**Edf1 Endothelial differentiation-related factor 1 in Rattus norvegicus**

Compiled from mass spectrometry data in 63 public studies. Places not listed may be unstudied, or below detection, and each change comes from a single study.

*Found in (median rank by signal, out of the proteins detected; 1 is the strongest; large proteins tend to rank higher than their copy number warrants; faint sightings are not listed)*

- submandibular gland — no. 680 of 4700 (1 study)
- INS-1 832/13 cells — no. 690 of 3200 (1 study)
- spleen — no. 630 of 2600 (1 study)
- heart primordium — no. 1200 of 7200 (1 study)
- primitive heart tube — no. 1300 of 7100 (1 study)
- glomerulus — no. 1400 of 6200 (1 study)
- prostate — no. 1100 of 3900 (1 study)
- kidney tubules — no. 1400 of 5900 (1 study)
- bone marrow mesenchymal stromal cells — no. 1600 of 7300 (1 study)
- cultured neuronal cells — no. 1500 of 6300 (1 study)
- astrocytes — no. 1200 of 3700 (1 study)
- INS-1E cells — no. 1600 of 6300 (2 studies, 1400 to 1800)
- frontal cortex — no. 1800 of 6700 (1 study)
- R28 cells — no. 1500 of 4200 (1 study)
- kidney — no. 1700 of 5100 (5 studies, 1100 to 2100)
- liver — no. 1300 of 3300 (9 studies, middle half 1300 to 1900)
- heart — no. 1600 of 4500 (6 studies, 450 to 2500)
- skeletal muscle — no. 1300 of 2600 (2 studies, 880 to 1600)
- cardiomyocytes — no. 1700 of 4700 (2 studies, 740 to 2700)
- thymus — no. 1600 of 3800 (1 study)
- muscle — no. 980 of 1400 (1 study)
- PC12 cells — no. 1600 of 3600 (3 studies, 1300 to 1800)
- heart left ventricle — no. 1600 of 3600 (2 studies, 1400 to 1800)
- hippocampus — no. 2200 of 6800 (4 studies, 2000 to 2600)
- INS-1 cells — no. 2000 of 5000 (1 study)
- lung — no. 2000 of 5100 (3 studies, 1600 to 3300)
- lateral septum — no. 1800 of 3800 (1 study)
- atrial cardiomyocytes — no. 2000 of 4400 (1 study)
- heart ventricle — no. 1400 of 2100 (1 study)
- spermatids — no. 2000 of 4200 (1 study)
- neurointermediate lobe of pituitary — no. 2800 of 7400 (2 studies)
- cortical neurons — no. 2200 of 4700 (1 study)
- cerebellum molecular layer — no. 2400 of 5100 (1 study)
- cerebral cortex — no. 2100 of 3900 (1 study)
- testis — no. 1900 of 3000 (4 studies, 1700 to 2200)
- oligodendrocyte precursor cells — no. 2000 of 3400 (1 study)
- RCS cells — no. 2000 of 3400 (1 study)
- spermatocytes — no. 2300 of 4300 (1 study)
- spinal cord — no. 2700 of 6000 (2 studies, 2100 to 3300)
- cerebellar white matter — no. 2500 of 4900 (1 study)
- left atrium — no. 2800 of 5600 (1 study)
- brain — no. 2400 of 3900 (3 studies, 1300 to 3000)
- right atrium — no. 2900 of 5700 (1 study)
- Sertoli cells — no. 2700 of 4400 (1 study)
- left ventricle — no. 3000 of 5400 (1 study)
- right ventricle — no. 3200 of 5300 (1 study)
- medial prefrontal cortex — no. 3000 of 4500 (1 study)
- medial amygdala — no. 3100 of 4500 (1 study)
- trigeminal ganglion — no. 3200 of 4800 (1 study)

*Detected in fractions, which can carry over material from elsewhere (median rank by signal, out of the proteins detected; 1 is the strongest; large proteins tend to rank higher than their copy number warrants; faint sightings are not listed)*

- INS-1E cells, membranes — no. 1300 of 9300 (1 study)
- frontal cortex, synaptosomes — no. 2000 of 6700 (1 study)

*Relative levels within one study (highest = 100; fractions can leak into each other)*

- spleen 100, liver 58, skeletal muscle 57, kidney 31, down to brain 13
- fractions of INS-1E cells: membranes 100, whole 63, cytoplasm 35, nucleus 19

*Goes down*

- angiotumoroids of primary rat breast tumor cells co-cultured with adipose-derived microvascular fragments in low-attachment culture vs spheroids of primary rat breast tumor cells grown in low-attachment culture | angiotumoroid (tumor cells plus microvascular fragments) vs tumor cell spheroid | 1.7-fold (n=4)
- rat RCS chondrosarcoma cells | Torin1 vs untreated, wild type | 1.6-fold (n=4)
- rat RCS chondrosarcoma cells | Torin1 vs untreated, Fam134a knockout | 2-fold (n=4)
- rat RCS chondrosarcoma cells | Torin1 vs untreated, Fam134a/b/c triple knockout | 2.1-fold (n=4)
- rat RCS chondrosarcoma cells | Torin1 vs untreated, Tex264 knockout | 1.8-fold (n=4)

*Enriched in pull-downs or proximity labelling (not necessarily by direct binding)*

- RNA-interactome-capture pull-downs from cultured neonatal rat cardiomyocytes | UV crosslinked vs non-crosslinked, phenylephrine-treated cells | 2.3-fold (n=2)

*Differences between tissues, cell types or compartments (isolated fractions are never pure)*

- femoral bone tissue of rats | defect callus with scaffold vs contralateral bone, diabetic rats, 21 days | 2.4-fold higher (n=4)
- Rattus norvegicus INS-1E cells | cytoplasm vs total lysate | 2.3-fold lower (n=3)
- Rattus norvegicus INS-1E cells | nucleus vs total lysate | 3.2-fold lower (n=3)
- Rattus norvegicus | liver vs brain | 4.2-fold higher (n=8, technical repeats)
- Rattus norvegicus | skeletal muscle vs heart | 3.2-fold higher (n=8, technical repeats)